**Rattus norvegicus H3-3b – Histone H3.3**

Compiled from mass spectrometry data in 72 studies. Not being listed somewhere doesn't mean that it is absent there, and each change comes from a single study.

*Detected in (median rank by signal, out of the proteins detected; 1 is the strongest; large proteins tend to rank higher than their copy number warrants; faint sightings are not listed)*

- spleen  rank 1 of 2600 (1 study)
- heart primordium  rank 5 of 7200 (1 study)
- NR8383 cells  rank 6 of 6000 (1 study)
- primitive heart tube  rank 7 of 7100 (1 study)
- atrial cardiomyocytes  rank 10 of 4400 (1 study)
- submandibular gland  rank 25 of 4700 (1 study)
- C6 cells  rank 20 of 1300 (1 study)
- ovary  rank 28 of 2400 (1 study)
- blood  rank 32 of 1400 (1 study)
- brain  rank 50 of 3100 (6 studies, 18 to 1800)
- testis  rank 61 of 3000 (4 studies, 14 to 600)
- prostate  rank 85 of 3900 (1 study)
- kidney  rank 88 of 4000 (6 studies, 10 to 1200)
- cerebellum molecular layer  rank 110 of 5100 (1 study)
- muscle  rank 71 of 1400 (1 study)
- colon  rank 83 of 1800 (1 study)
- liver  rank 110 of 2500 (8 studies, middle half 83 to 220)
- heart  rank 130 of 3100 (8 studies, middle half 84 to 380)
- tendon  rank 42 of 220 (1 study)
- ependymal cells  rank 100 of 1100 (1 study)
- cerebellar white matter  rank 230 of 4900 (1 study)
- medial amygdala  rank 230 of 4500 (1 study)
- neocortex  rank 210 of 3300 (1 study)
- heart ventricle  rank 170 of 2100 (1 study)
- plantaris muscle  rank 130 of 1100 (1 study)
- hippocampus  rank 360 of 4800 (7 studies, 61 to 3700)
- lung  rank 350 of 3900 (2 studies, 54 to 640)
- saliva  rank 110 of 360 (1 study)
- tibialis anterior muscle  rank 150 of 640 (1 study)
- INS-1 cells  rank 440 of 5000 (1 study)
- medial prefrontal cortex  rank 430 of 4500 (1 study)
- bronchoalveolar lavage fluid  rank 220 of 1100 (1 study)
- trigeminal ganglion  rank 600 of 4800 (1 study)
- neurointermediate lobe of pituitary  rank 770 of 7000 (1 study)
- PC12 cells  rank 430 of 1900 (1 study)
- skeletal muscle  rank 540 of 2600 (2 studies, 130 to 960)
- spinal dorsal horn  rank 460 of 1700 (1 study)
- gastrocnemius muscle  rank 230 of 400 (1 study)
- thymus  rank 840 of 3800 (1 study)
- RCS cells  rank 1100 of 3400 (1 study)
- right ventricle  rank 1300 of 3200 (2 studies, 160 to 2500)
- primary hepatocytes  rank 1200 of 2200 (1 study)
- cortical neurons  rank 1800 of 4700 (1 study)
- INS-1E cells  rank 1300 of 2500 (1 study)
- lateral septum  rank 2200 of 3800 (1 study)
- left atrium  rank 2800 of 5600 (1 study)
- frontal cortex  rank 4400 of 6700 (1 study)

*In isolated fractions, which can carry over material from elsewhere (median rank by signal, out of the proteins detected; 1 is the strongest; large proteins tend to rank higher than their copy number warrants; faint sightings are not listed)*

- cultured neuronal cells, culture medium  rank 7 of 2900 (1 study)
- spermatids, manchette  rank 9 of 1700 (1 study)
- precision-cut lung slices, culture medium  rank 5 of 220 (1 study)
- BxPC-3 cells, extracellular vesicles (Homo sapiens with Rattus norvegicus)  rank 14 of 960 (1 study)
- PC12 cells, culture medium  rank 24 of 1600 (2 studies, 9 to 39)
- forebrain, nucleus  rank 19 of 850 (1 study)
- C6 cells, extracellular vesicles  rank 16 of 140 (1 study)
- C6 cells, culture medium  rank 53 of 630 (1 study)
- neonatal ventricular myocytes, culture medium  rank 54 of 620 (1 study)
- NR8383 cells, culture medium  rank 91 of 450 (1 study)
- primary hepatocytes, culture medium  rank 160 of 720 (1 study)

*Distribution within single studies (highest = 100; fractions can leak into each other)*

- right ventricle 100, left atrium 77, left ventricle 19
- spleen 100, heart 13, liver 9, kidney 8, down to testis 5
- angiotumoroids 100, microvascular fragment spheroids 71, tumor cell spheroids 34

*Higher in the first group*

- angiotumoroids of primary rat breast tumor cells co-cultured with adipose-derived microvascular fragments in low-attachment culture vs spheroids of primary rat breast tumor cells grown in low-attachment culture; angiotumoroid (tumor cells plus microvascular fragments) vs tumor cell spheroid: 2.9x (n=4)
- liver microsomal fraction of adult male Wistar rats; morphine (10 mg/kg daily, 10 days) vs saline control: 12x (n=3)
- primary cells from DMBA-induced mammary tumours of female Wistar rats, expanded in culture; 3D spheroid culture vs 2D monolayer culture: 6.1x (n=5)

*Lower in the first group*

- secreted proteins in the culture medium of rat PC12 cells; VAMP7 knockout vs wild type: 5.3x (n=3)
- rat PC12 cells (total cell lysate); ATG5 knockout vs wild type: 1.5x (n=3)

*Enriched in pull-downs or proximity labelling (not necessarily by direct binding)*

- RFP-Trap pull-downs from neonatal rat ventricular myocytes; PDE3A1-mCherry pull-down vs mCherry alone: 7.3x (n=3)

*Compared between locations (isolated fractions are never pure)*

- Rattus norvegicus; kidney vs liver: 1.6x higher (n=3)
- heart tissue of rats; left atrium vs left ventricle: 4x higher (n=3)
- Rattus norvegicus; testis vs liver, both fresh frozen: 1.9x higher (n=4)

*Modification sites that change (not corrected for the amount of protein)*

- S58 phosphorylation (P84245): kidney of Wistar rats; cyclosporine A (3 days) vs saline vehicle: 1.4x higher (n=4)